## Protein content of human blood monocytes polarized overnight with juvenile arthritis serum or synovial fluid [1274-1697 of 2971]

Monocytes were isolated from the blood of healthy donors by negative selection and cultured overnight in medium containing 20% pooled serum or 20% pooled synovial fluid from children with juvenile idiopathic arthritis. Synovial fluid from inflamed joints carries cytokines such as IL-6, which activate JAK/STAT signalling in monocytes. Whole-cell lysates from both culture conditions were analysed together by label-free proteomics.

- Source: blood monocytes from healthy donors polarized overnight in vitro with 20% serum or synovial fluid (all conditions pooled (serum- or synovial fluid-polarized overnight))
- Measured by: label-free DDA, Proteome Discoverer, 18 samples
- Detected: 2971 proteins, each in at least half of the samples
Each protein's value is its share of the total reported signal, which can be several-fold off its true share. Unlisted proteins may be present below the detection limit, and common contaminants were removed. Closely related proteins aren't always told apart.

GOT1 (Aspartate aminotransferase, cytoplasmic): 66 ppm; LETM1 (Mitochondrial proton/calcium exchanger protein): 66 ppm; AIP (AH receptor-interacting protein): 66 ppm; CD74 (HLA class II histocompatibility antigen gamma chain): 66 ppm; PSMD9 (26S proteasome non-ATPase regulatory subunit 9): 66 ppm; PPP6R1 (Serine/threonine-protein phosphatase 6 regulatory subunit 1): 66 ppm; DCPS (m7GpppX diphosphatase): 66 ppm; TM9SF3 (Transmembrane 9 superfamily member 3): 66 ppm; HEBP1 (Heme-binding protein 1): 66 ppm; PROS1 (Vitamin K-dependent protein S): 65 ppm; CYCS (Cytochrome c): 65 ppm; DLAT (Dihydrolipoyllysine-residue acetyltransferase component of pyruvate dehydrogenase complex, mitochondrial): 65 ppm; FKBP1A (Peptidyl-prolyl cis-trans isomerase FKBP1A): 65 ppm.
PDCD6 (Programmed cell death protein 6): 65 ppm; NEXN (Nexilin): 65 ppm; SSR4 (Translocon-associated protein subunit delta): 65 ppm; METAP2 (Methionine aminopeptidase 2): 65 ppm; SGTB (Small glutamine-rich tetratricopeptide repeat-containing protein beta): 65 ppm; PLCB2 (1-phosphatidylinositol 4,5-bisphosphate phosphodiesterase beta-2): 64 ppm; BCL2L13 (Bcl-2-like protein 13): 64 ppm; SDCBP (Syntenin-1): 64 ppm; SNRPG (Small nuclear ribonucleoprotein G): 64 ppm; MAP1S (Microtubule-associated protein 1S): 64 ppm; SORD (Sorbitol dehydrogenase): 63 ppm; IMPDH1 (Inosine-5'-monophosphate dehydrogenase 1): 63 ppm; SPCS1 (Signal peptidase complex subunit 1): 63 ppm.
ARHGEF6 (Rho guanine nucleotide exchange factor 6): 63 ppm; DYNLRB1 (Dynein light chain roadblock-type 1): 63 ppm; SEC13 (Protein SEC13 homolog): 63 ppm; GMIP (GEM-interacting protein): 63 ppm; PADI2 (Protein-arginine deiminase type-2): 62 ppm; SEC23A (Protein transport protein Sec23A): 62 ppm; SNAP29 (Synaptosomal-associated protein 29): 62 ppm; GRK2 (Beta-adrenergic receptor kinase 1): 61 ppm; EDF1 (Endothelial differentiation-related factor 1): 61 ppm; SRP68 (Signal recognition particle subunit SRP68): 61 ppm; TAP1 (Antigen peptide transporter 1): 61 ppm; GLB1 (Beta-galactosidase): 61 ppm; SIGLEC9 (Sialic acid-binding Ig-like lectin 9): 61 ppm.
ABCF1 (ATP-binding cassette sub-family F member 1): 61 ppm; CD48 (CD48 antigen): 61 ppm; NBEAL2 (Neurobeachin-like protein 2): 60 ppm; SPARC (SPARC): 60 ppm; PAXX (Protein PAXX): 60 ppm; GPSM3 (G-protein-signaling modulator 3): 60 ppm; SIGLEC10 (Sialic acid-binding Ig-like lectin 10): 60 ppm; ARAP1 (Arf-GAP with Rho-GAP domain, ANK repeat and PH domain-containing protein 1): 60 ppm; TSFM (Elongation factor Ts, mitochondrial): 60 ppm; UBE2V1 (Ubiquitin-conjugating enzyme E2 variant 1): 60 ppm; SEC24C (Protein transport protein Sec24C): 60 ppm; AHSA1 (Activator of 90 kDa heat shock protein ATPase homolog 1): 60 ppm; LAMTOR2 (Ragulator complex protein LAMTOR2): 60 ppm.
UCHL3 (Ubiquitin carboxyl-terminal hydrolase isozyme L3): 60 ppm; CYFIP1 (Cytoplasmic FMR1-interacting protein 1): 60 ppm; TAF15 (TATA-binding protein-associated factor 2N): 60 ppm; MYCBP (c-Myc-binding protein): 60 ppm; SLC25A20 (Mitochondrial carnitine/acylcarnitine carrier protein): 60 ppm; DDX39A (ATP-dependent RNA helicase DDX39A): 60 ppm; NFKB2 (Nuclear factor NF-kappa-B p100 subunit): 60 ppm; USP9X (Ubiquitin carboxyl-terminal hydrolase 9X): 60 ppm; PDHB (Pyruvate dehydrogenase E1 component subunit beta, mitochondrial): 60 ppm; VBP1 (Prefoldin subunit 3): 59 ppm; FAM107B (Protein FAM107B): 59 ppm; RPA3 (Replication protein A 14 kDa subunit): 59 ppm; MAT2B (Methionine adenosyltransferase 2 subunit beta): 59 ppm.
ATP6V1D (V-type proton ATPase subunit D): 59 ppm; LSM8 (U6 snRNA-associated Sm-like protein LSm8): 59 ppm; VPS13C (Intermembrane lipid transfer protein VPS13C): 59 ppm; PDHX (Pyruvate dehydrogenase protein X component, mitochondrial): 58 ppm; PSMD14 (26S proteasome non-ATPase regulatory subunit 14): 58 ppm; PTGS2 (Prostaglandin G/H synthase 2): 58 ppm; VWF (von Willebrand factor): 58 ppm; DYNC1LI1 (Cytoplasmic dynein 1 light intermediate chain 1): 58 ppm; KLKB1 (Plasma kallikrein): 58 ppm; RANBP2 (E3 SUMO-protein ligase RanBP2): 58 ppm; FIS1 (Mitochondrial fission 1 protein): 58 ppm; SMARCC2 (SWI/SNF complex subunit SMARCC2): 58 ppm; ASAP1 (Arf-GAP with SH3 domain, ANK repeat and PH domain-containing protein 1): 58 ppm.
EIF4E (Eukaryotic translation initiation factor 4E): 58 ppm; ATP6V1H (V-type proton ATPase subunit H): 57 ppm; SPCS2 (Signal peptidase complex subunit 2): 57 ppm; DBN1 (Drebrin): 57 ppm; SMAP2 (Stromal membrane-associated protein 2): 57 ppm; SF3A2 (Splicing factor 3A subunit 2): 57 ppm; SLC25A6 (ADP/ATP translocase 3): 57 ppm; SRSF9 (Serine/arginine-rich splicing factor 9): 57 ppm; PFKP (ATP-dependent 6-phosphofructokinase, platelet type): 57 ppm; DNAJA2 (DnaJ homolog subfamily A member 2): 57 ppm; ADK (Adenosine kinase): 57 ppm; TRAPPC3 (Trafficking protein particle complex subunit 3): 57 ppm; GNB2 (Guanine nucleotide-binding protein G(I)/G(S)/G(T) subunit beta-2): 57 ppm.
SERPING1 (Plasma protease C1 inhibitor): 57 ppm; NDUFB10 (NADH dehydrogenase [ubiquinone] 1 beta subcomplex subunit 10): 56 ppm; THYN1 (Thymocyte nuclear protein 1): 56 ppm; FGR (Tyrosine-protein kinase Fgr): 56 ppm; PITPNA (Phosphatidylinositol transfer protein alpha isoform): 56 ppm; DYSF (Dysferlin): 56 ppm; INF2 (Inverted formin-2): 56 ppm; CD81 (CD81 antigen): 56 ppm; PRRC1 (Protein PRRC1): 56 ppm; CARD16 (Caspase recruitment domain-containing protein 16): 56 ppm; LPCAT2 (Lysophosphatidylcholine acyltransferase 2): 56 ppm; EIF5 (Eukaryotic translation initiation factor 5): 56 ppm; SH3GL1 (Endophilin-A2): 56 ppm.
G3BP2 (Ras GTPase-activating protein-binding protein 2): 56 ppm; SNU13 (NHP2-like protein 1): 56 ppm; TAPBP (Tapasin): 56 ppm; FBL (rRNA 2'-O-methyltransferase fibrillarin): 56 ppm; JPT2 (Jupiter microtubule associated homolog 2): 55 ppm; SMS (Spermine synthase): 55 ppm; IARS1 (Isoleucine--tRNA ligase, cytoplasmic): 55 ppm; SCCPDH (Saccharopine dehydrogenase-like oxidoreductase): 55 ppm; GMFB (Glia maturation factor beta): 55 ppm; ADAR (Double-stranded RNA-specific adenosine deaminase): 55 ppm; HK2 (Hexokinase-2): 55 ppm; PKN1 (Serine/threonine-protein kinase N1): 55 ppm; GORASP2 (Golgi reassembly-stacking protein 2): 55 ppm.
ADAM10 (Disintegrin and metalloproteinase domain-containing protein 10): 55 ppm; HPSE (Heparanase): 55 ppm; SEC61B (Protein transport protein Sec61 subunit beta): 55 ppm; AK3 (GTP:AMP phosphotransferase AK3, mitochondrial): 55 ppm; NMI (N-myc-interactor): 54 ppm; CASP4 (Caspase-4): 54 ppm; NAGA (Alpha-N-acetylgalactosaminidase): 54 ppm; ROCK2 (Rho-associated protein kinase 2): 54 ppm; BTK (Tyrosine-protein kinase BTK): 54 ppm; PITPNB (Phosphatidylinositol transfer protein beta isoform): 54 ppm; PCK2 (Phosphoenolpyruvate carboxykinase [GTP], mitochondrial): 54 ppm; PREX1 (Phosphatidylinositol 3,4,5-trisphosphate-dependent Rac exchanger 1 protein): 54 ppm; LRPAP1 (Alpha-2-macroglobulin receptor-associated protein): 54 ppm.
RNPS1 (RNA-binding protein with serine-rich domain 1): 54 ppm; SNRPD1 (Small nuclear ribonucleoprotein Sm D1): 54 ppm; GALK1 (Galactokinase): 54 ppm; CXCL8 (Interleukin-8): 54 ppm; MPST (3-mercaptopyruvate sulfurtransferase): 54 ppm; GBE1 (1,4-alpha-glucan-branching enzyme): 54 ppm; EPS15L1 (Epidermal growth factor receptor substrate 15-like 1): 54 ppm; GLRX5 (Glutaredoxin-related protein 5, mitochondrial): 53 ppm; RASGRP2 (RAS guanyl-releasing protein 2): 53 ppm; EML4 (Echinoderm microtubule-associated protein-like 4): 53 ppm; LARS1 (Leucine--tRNA ligase, cytoplasmic): 53 ppm; LACTB (Serine beta-lactamase-like protein LACTB, mitochondrial): 53 ppm; COPE (Coatomer subunit epsilon): 53 ppm.
PTPRE (Receptor-type tyrosine-protein phosphatase epsilon): 53 ppm; SELP (P-selectin): 53 ppm; LSM7 (U6 snRNA-associated Sm-like protein LSm7): 53 ppm; EHD3 (EH domain-containing protein 3): 53 ppm; ARHGAP18 (Rho GTPase-activating protein 18): 53 ppm; CXCL1 (Growth-regulated alpha protein): 53 ppm; MPIG6B (Megakaryocyte and platelet inhibitory receptor G6b): 53 ppm; PPID (Peptidyl-prolyl cis-trans isomerase D): 52 ppm; TCOF1 (Treacle protein): 52 ppm; AIMP2 (Aminoacyl tRNA synthase complex-interacting multifunctional protein 2): 52 ppm; HSD17B12 (Very-long-chain 3-oxoacyl-CoA reductase): 52 ppm; NDUFA5 (NADH dehydrogenase [ubiquinone] 1 alpha subcomplex subunit 5): 52 ppm; STK24 (Serine/threonine-protein kinase 24): 52 ppm.
AGPS (Alkyldihydroxyacetonephosphate synthase, peroxisomal): 52 ppm; PNN (Pinin): 52 ppm; GRPEL1 (GrpE protein homolog 1, mitochondrial): 51 ppm; SEPHS1 (Selenide, water dikinase 1): 51 ppm; CBL (E3 ubiquitin-protein ligase CBL): 51 ppm; HVCN1 (Voltage-gated hydrogen channel 1): 51 ppm; AGTRAP (Type-1 angiotensin II receptor-associated protein): 51 ppm; SRP54 (Signal recognition particle subunit SRP54): 51 ppm; ITPA (Inosine triphosphate pyrophosphatase): 51 ppm; GMPS (GMP synthase [glutamine-hydrolyzing]): 51 ppm; SF3B6 (Splicing factor 3B subunit 6): 51 ppm; PSTPIP1 (Proline-serine-threonine phosphatase-interacting protein 1): 51 ppm; SNRPB2 (U2 small nuclear ribonucleoprotein B''): 51 ppm.
PSMD6 (26S proteasome non-ATPase regulatory subunit 6): 51 ppm; NUP93 (Nuclear pore complex protein Nup93): 51 ppm; TRIR (Telomerase RNA component interacting RNase): 51 ppm; CSNK2B (Casein kinase II subunit beta): 50 ppm; SRGN (Serglycin): 50 ppm; LAIR1 (Leukocyte-associated immunoglobulin-like receptor 1): 50 ppm; TST (Thiosulfate sulfurtransferase): 50 ppm; TAOK3 (Serine/threonine-protein kinase TAO3): 50 ppm; CLIP1 (CAP-Gly domain-containing linker protein 1): 50 ppm; RAD50 (DNA repair protein RAD50): 50 ppm; NECAP1 (Adaptin ear-binding coat-associated protein 1): 50 ppm; SUPT16H (FACT complex subunit SPT16): 50 ppm; DKC1 (H/ACA ribonucleoprotein complex subunit DKC1): 50 ppm.
UQCRFS1 (Cytochrome b-c1 complex subunit Rieske, mitochondrial): 50 ppm; ARRB2 (Beta-arrestin-2): 50 ppm; FCGR2A (Low affinity immunoglobulin gamma Fc region receptor II-a): 50 ppm; NUDT5 (ADP-sugar pyrophosphatase): 50 ppm; CTSL (Procathepsin L): 50 ppm; JUP (Junction plakoglobin): 49 ppm; CREB1 (Cyclic AMP-responsive element-binding protein 1): 49 ppm; ACOT9 (Acyl-coenzyme A thioesterase 9, mitochondrial): 49 ppm; CRYZ (Quinone oxidoreductase): 49 ppm; SERF2 (Small EDRK-rich factor 2): 49 ppm; SRP72 (Signal recognition particle subunit SRP72): 49 ppm; APOD (Apolipoprotein D): 49 ppm; NUMB (Protein numb homolog): 49 ppm.
GNAQ (Guanine nucleotide-binding protein G(q) subunit alpha): 49 ppm; CLC (Galectin-10): 49 ppm; RGS10 (Regulator of G-protein signaling 10): 49 ppm; SSRP1 (FACT complex subunit SSRP1): 49 ppm; GYG1 (Glycogenin-1): 49 ppm; TYROBP (TYRO protein tyrosine kinase-binding protein): 49 ppm; ABHD14B (Putative protein-lysine deacylase ABHD14B): 48 ppm; UFL1 (E3 UFM1-protein ligase 1): 48 ppm; HLA-B (HLA class I histocompatibility antigen, B alpha chain): 48 ppm; MBNL1 (Muscleblind-like protein 1): 48 ppm; SEC23IP (SEC23-interacting protein): 48 ppm; EML2 (Echinoderm microtubule-associated protein-like 2): 48 ppm; MEFV (Pyrin): 48 ppm.
RO60 (RNA-binding protein RO60): 48 ppm; IVD (Isovaleryl-CoA dehydrogenase, mitochondrial): 48 ppm; MSRA (Mitochondrial peptide methionine sulfoxide reductase): 48 ppm; OAS3 (2'-5'-oligoadenylate synthase 3): 48 ppm; ACSS1 (Acetyl-coenzyme A synthetase 2-like, mitochondrial): 48 ppm; LMAN1 (Protein ERGIC-53): 48 ppm; CWC15 (Spliceosome-associated protein CWC15 homolog): 48 ppm; SUCLG1 (Succinate--CoA ligase [ADP/GDP-forming] subunit alpha, mitochondrial): 48 ppm; SLC25A1 (Tricarboxylate transport protein, mitochondrial): 48 ppm; ARL6IP1 (ADP-ribosylation factor-like protein 6-interacting protein 1): 48 ppm; SUGT1 (Protein SGT1 homolog): 48 ppm; SP100 (Nuclear autoantigen Sp-100): 47 ppm; NOP58 (Nucleolar protein 58): 47 ppm.
RBM39 (RNA-binding protein 39): 47 ppm; C5AR1 (C5a anaphylatoxin chemotactic receptor 1): 47 ppm; OPA1 (Dynamin-like GTPase OPA1, mitochondrial): 47 ppm; SULT1A1 (Sulfotransferase 1A1): 47 ppm; CD63 (CD63 antigen): 47 ppm; POLR2E (DNA-directed RNA polymerases I, II, and III subunit RPABC1): 47 ppm; EEF1E1 (Eukaryotic translation elongation factor 1 epsilon-1): 47 ppm; PRPF40A (Pre-mRNA-processing factor 40 homolog A): 47 ppm; GLG1 (Golgi apparatus protein 1): 47 ppm; ZNF185 (Zinc finger protein 185): 47 ppm; DCTN3 (Dynactin subunit 3): 47 ppm; FHOD1 (FH1/FH2 domain-containing protein 1): 47 ppm; FUBP3 (Far upstream element-binding protein 3): 46 ppm.
MMP3 (Stromelysin-1): 46 ppm; DSTN (Destrin): 46 ppm; LYPLA2 (Acyl-protein thioesterase 2): 46 ppm; ADSL (Adenylosuccinate lyase): 46 ppm; NIPSNAP3A (Protein NipSnap homolog 3A): 46 ppm; TMEM43 (Transmembrane protein 43): 46 ppm; NUDT21 (Cleavage and polyadenylation specificity factor subunit 5): 46 ppm; TMEM33 (Transmembrane protein 33): 46 ppm; STK26 (Serine/threonine-protein kinase 26): 46 ppm; ATP5IF1 (ATPase inhibitor, mitochondrial): 45 ppm; COPS2 (COP9 signalosome complex subunit 2): 45 ppm; PCYT1A (Choline-phosphate cytidylyltransferase A): 45 ppm; HINT2 (Adenosine 5'-monophosphoramidase HINT2): 45 ppm.
FCAR (Immunoglobulin alpha Fc receptor): 45 ppm; APOF (Apolipoprotein F): 45 ppm; CYP27A1 (Sterol 26-hydroxylase, mitochondrial): 45 ppm; SMAP (Small acidic protein): 45 ppm; CBX5 (Chromobox protein homolog 5): 45 ppm; IRGQ (Immunity-related GTPase family Q protein): 45 ppm; ENDOD1 (Endonuclease domain-containing 1 protein): 45 ppm; AP3B1 (AP-3 complex subunit beta-1): 45 ppm; HSBP1 (Heat shock factor-binding protein 1): 44 ppm; RNASET2 (Ribonuclease T2): 44 ppm; PRRC2C (Protein PRRC2C): 44 ppm; SON (Protein SON): 44 ppm; TNFAIP8L2 (Tumor necrosis factor alpha-induced protein 8-like protein 2): 44 ppm.
PIK3R1 (Phosphatidylinositol 3-kinase regulatory subunit alpha): 44 ppm; MOGS (Mannosyl-oligosaccharide glucosidase): 44 ppm; DYNLL2 (Dynein light chain 2, cytoplasmic): 44 ppm; UQCRQ (Cytochrome b-c1 complex subunit 8): 44 ppm; RNASE3 (Eosinophil cationic protein): 44 ppm; CDK5RAP3 (CDK5 regulatory subunit-associated protein 3): 44 ppm; IFI35 (Interferon-induced 35 kDa protein): 43 ppm; NUP62 (Nuclear pore glycoprotein p62): 43 ppm; CCDC88B (Coiled-coil domain-containing protein 88B): 43 ppm; GIMAP8 (GTPase IMAP family member 8): 43 ppm; TOP2B (DNA topoisomerase 2-beta): 43 ppm; DNAJC13 (DnaJ homolog subfamily C member 13): 43 ppm; CD93 (Complement component C1q receptor): 43 ppm.
PTMS (Parathymosin): 42 ppm; DDRGK1 (DDRGK domain-containing protein 1): 42 ppm; BCAT1 (Branched-chain-amino-acid aminotransferase, cytosolic): 42 ppm; EIF5B (Eukaryotic translation initiation factor 5B): 42 ppm; RPS6KA3 (Ribosomal protein S6 kinase alpha-3): 42 ppm; SLC16A3 (Monocarboxylate transporter 4): 42 ppm; TUBA1C (Tubulin alpha-1C chain): 42 ppm; PPP2CA (Serine/threonine-protein phosphatase 2A catalytic subunit alpha isoform): 42 ppm; ARL8B (ADP-ribosylation factor-like protein 8B): 42 ppm; SIPA1 (Signal-induced proliferation-associated protein 1): 42 ppm; PAIP2 (Polyadenylate-binding protein-interacting protein 2): 41 ppm; HGS (Hepatocyte growth factor-regulated tyrosine kinase substrate): 41 ppm; PNPO (Pyridoxine-5'-phosphate oxidase): 41 ppm.
CAD (Multifunctional protein CAD): 41 ppm; PDHA1 (Pyruvate dehydrogenase E1 component subunit alpha, somatic form, mitochondrial): 41 ppm; NHLRC2 (NHL repeat-containing protein 2): 41 ppm; PDS5A (Sister chromatid cohesion protein PDS5 homolog A): 41 ppm; DMTN (Dematin): 41 ppm; MYLK (Myosin light chain kinase, smooth muscle): 41 ppm; CPSF7 (Cleavage and polyadenylation specificity factor subunit 7): 41 ppm; VPS28 (Vacuolar protein sorting-associated protein 28 homolog): 41 ppm; SFXN3 (Sideroflexin-3): 41 ppm; STX12 (Syntaxin-12): 41 ppm; FHL1 (Four and a half LIM domains protein 1): 40 ppm; STT3B (Dolichyl-diphosphooligosaccharide--protein glycosyltransferase subunit STT3B): 40 ppm; LSM6 (U6 snRNA-associated Sm-like protein LSm6): 40 ppm.
TOMM70 (Mitochondrial import receptor subunit TOM70): 40 ppm; C4B (Complement C4-B): 40 ppm; SACM1L (Phosphatidylinositol-3-phosphatase SAC1): 40 ppm; CBX1 (Chromobox protein homolog 1): 40 ppm; TIMM13 (Mitochondrial import inner membrane translocase subunit Tim13): 40 ppm; MAP2K3 (Dual specificity mitogen-activated protein kinase kinase 3): 40 ppm; SBDS (Ribosome maturation protein SBDS): 40 ppm; CIRBP (Cold-inducible RNA-binding protein): 40 ppm; EDC4 (Enhancer of mRNA-decapping protein 4): 40 ppm; MYADM (Myeloid-associated differentiation marker): 40 ppm; DNPEP (Aspartyl aminopeptidase): 40 ppm; PAPSS1 (Bifunctional 3'-phosphoadenosine 5'-phosphosulfate synthase 1): 40 ppm; LSM2 (U6 snRNA-associated Sm-like protein LSm2): 39 ppm.
SGTA (Small glutamine-rich tetratricopeptide repeat-containing protein alpha): 39 ppm; CDK11A (Cyclin-dependent kinase 11A): 39 ppm; WBP11 (WW domain-binding protein 11): 39 ppm; CD82 (CD82 antigen): 39 ppm; COPS3 (COP9 signalosome complex subunit 3): 39 ppm; SELENOP (Selenoprotein P): 39 ppm; ALDH1A1 (Aldehyde dehydrogenase 1A1): 39 ppm; CCS (Copper chaperone for superoxide dismutase): 39 ppm; PPP6C (Serine/threonine-protein phosphatase 6 catalytic subunit): 39 ppm; SPCS3 (Signal peptidase complex subunit 3): 39 ppm; F11R (Junctional adhesion molecule A): 39 ppm; SPAG9 (C-Jun-amino-terminal kinase-interacting protein 4): 39 ppm; DR1 (Protein Dr1): 39 ppm.
PML (Protein PML): 39 ppm; MLKL (Mixed lineage kinase domain-like protein): 39 ppm; TRIM21 (E3 ubiquitin-protein ligase TRIM21): 39 ppm; OGT (UDP-N-acetylglucosamine--peptide N-acetylglucosaminyltransferase 110 kDa subunit): 39 ppm; CPT2 (Carnitine O-palmitoyltransferase 2, mitochondrial): 38 ppm; COPS4 (COP9 signalosome complex subunit 4): 38 ppm; ATAD3A (ATPase family AAA domain-containing protein 3A): 38 ppm; FYN (Tyrosine-protein kinase Fyn): 38 ppm; NUBP1 (Cytosolic Fe-S cluster assembly factor NUBP1): 38 ppm; ADD1 (Alpha-adducin): 38 ppm; CARS1 (Cysteine--tRNA ligase, cytoplasmic): 38 ppm; RAB31 (Ras-related protein Rab-31): 38 ppm; STOML2 (Stomatin-like protein 2, mitochondrial): 38 ppm.
ANKFY1 (Rabankyrin-5): 38 ppm; PIK3AP1 (Phosphoinositide 3-kinase adapter protein 1): 38 ppm; NOP56 (Nucleolar protein 56): 38 ppm; METAP1 (Methionine aminopeptidase 1): 38 ppm; FNTA (Protein farnesyltransferase/geranylgeranyltransferase type-1 subunit alpha): 38 ppm; LRRFIP2 (Leucine-rich repeat flightless-interacting protein 2): 38 ppm; PTTG1IP (Pituitary tumor-transforming gene 1 protein-interacting protein): 38 ppm; PLXNB2 (Plexin-B2): 38 ppm; DCUN1D1 (DCN1-like protein 1): 38 ppm; UBL5 (Ubiquitin-like protein 5): 38 ppm; PRCP (Lysosomal Pro-X carboxypeptidase): 37 ppm; SDF2L1 (Stromal cell-derived factor 2-like protein 1): 37 ppm; IMPA1 (Inositol monophosphatase 1): 37 ppm.
SCRN1 (Secernin-1): 37 ppm; NUDCD2 (NudC domain-containing protein 2): 37 ppm; VAMP7 (Vesicle-associated membrane protein 7): 37 ppm; CYB5B (Cytochrome b5 type B): 37 ppm; PTPN18 (Tyrosine-protein phosphatase non-receptor type 18): 37 ppm; CARHSP1 (Calcium-regulated heat-stable protein 1): 37 ppm; ERLIN2 (Erlin-2): 37 ppm; CHP1 (Calcineurin B homologous protein 1): 37 ppm; NDUFA9 (NADH dehydrogenase [ubiquinone] 1 alpha subcomplex subunit 9, mitochondrial): 37 ppm; SUCLA2 (Succinate--CoA ligase [ADP-forming] subunit beta, mitochondrial): 37 ppm; SUMO1 (Small ubiquitin-related modifier 1): 37 ppm; GNAS (Guanine nucleotide-binding protein G(s) subunit alpha isoforms XLas): 37 ppm; TTLL12 (Tubulin--tyrosine ligase-like protein 12): 37 ppm.
MAP7D1 (MAP7 domain-containing protein 1): 37 ppm; SLK (STE20-like serine/threonine-protein kinase): 37 ppm; SET (Protein SET): 37 ppm; DCXR (L-xylulose reductase): 37 ppm; RAE1 (mRNA export factor RAE1): 37 ppm; RAB5A (Ras-related protein Rab-5A): 37 ppm; RDX (Radixin): 37 ppm; MT-ATP6 (ATP synthase F(0) complex subunit a): 37 ppm; VSIR (V-type immunoglobulin domain-containing suppressor of T-cell activation): 37 ppm; HDAC1 (Histone deacetylase 1): 37 ppm; WBP2 (WW domain-binding protein 2): 37 ppm; RCN1 (Reticulocalbin-1): 36 ppm; TGM2 (Protein-glutamine gamma-glutamyltransferase 2): 36 ppm.
ARGLU1 (Arginine and glutamate-rich protein 1): 36 ppm; GNA13 (Guanine nucleotide-binding protein subunit alpha-13): 36 ppm; TSTD1 (Thiosulfate:glutathione sulfurtransferase): 36 ppm; LBP (Lipopolysaccharide-binding protein): 36 ppm; ARF6 (ADP-ribosylation factor 6): 36 ppm; BAG6 (Large proline-rich protein BAG6): 36 ppm; P0DOX8 (Immunoglobulin lambda-1 light chain): 36 ppm; CSNK2A1 (Casein kinase II subunit alpha): 36 ppm; GCN1 (Stalled ribosome sensor GCN1): 36 ppm; NDE1 (Nuclear distribution protein nudE homolog 1): 36 ppm; SART3 (Spliceosome associated factor 3, U4/U6 recycling protein): 36 ppm; SMARCE1 (SWI/SNF-related matrix-associated actin-dependent regulator of chromatin subfamily E member 1): 36 ppm; NIPSNAP2 (Protein NipSnap homolog 2): 36 ppm.
RCC1 (Regulator of chromosome condensation): 36 ppm; MACF1 (Microtubule-actin cross-linking factor 1, isoforms 1/2/3/4/5): 36 ppm; UBE2V2 (Ubiquitin-conjugating enzyme E2 variant 2): 36 ppm; CHMP2A (Charged multivesicular body protein 2a): 35 ppm; EIF2A (Eukaryotic translation initiation factor 2A): 35 ppm; AP3M1 (AP-3 complex subunit mu-1): 35 ppm; ECI1 (Enoyl-CoA delta isomerase 1, mitochondrial): 35 ppm; ATP6AP2 (Renin receptor): 35 ppm; CHCHD2 (Coiled-coil-helix-coiled-coil-helix domain-containing protein 2): 35 ppm; SLC25A11 (Mitochondrial 2-oxoglutarate/malate carrier protein): 35 ppm; PRKACA (cAMP-dependent protein kinase catalytic subunit alpha): 35 ppm; DDAH2 (Putative hydrolase DDAH2): 35 ppm; USP39 (Ubiquitin carboxyl-terminal hydrolase 39): 35 ppm.
PPP1CB (Serine/threonine-protein phosphatase PP1-beta catalytic subunit): 35 ppm; DEFA1 (Neutrophil defensin 1): 35 ppm; ANKRD44 (Serine/threonine-protein phosphatase 6 regulatory ankyrin repeat subunit B): 35 ppm; TMEM205 (Transmembrane protein 205): 35 ppm; ARHGAP30 (Rho GTPase-activating protein 30): 35 ppm; TMX3 (Protein disulfide-isomerase TMX3): 35 ppm; PDIA5 (Protein disulfide-isomerase A5): 35 ppm; ACO1 (Cytoplasmic aconitate hydratase): 34 ppm; NDUFV1 (NADH dehydrogenase [ubiquinone] flavoprotein 1, mitochondrial): 34 ppm; ECHDC1 (Ethylmalonyl-CoA decarboxylase): 34 ppm; CD99 (CD99 antigen): 34 ppm; ELMO2 (Engulfment and cell motility protein 2): 34 ppm; ADA2 (Adenosine deaminase 2): 34 ppm.
SULT1A3 (Sulfotransferase 1A3): 34 ppm; ATP5F1EP2 (ATP synthase subunit epsilon-like protein, mitochondrial): 34 ppm; VPS4A (Vacuolar protein sorting-associated protein 4A): 34 ppm; MYH14 (Myosin-14): 34 ppm; DPY30 (Protein dpy-30 homolog): 34 ppm; UBA7 (Ubiquitin-like modifier-activating enzyme 7): 34 ppm; SEC62 (Translocation protein SEC62): 34 ppm; SEC23B (Protein transport protein Sec23B): 34 ppm.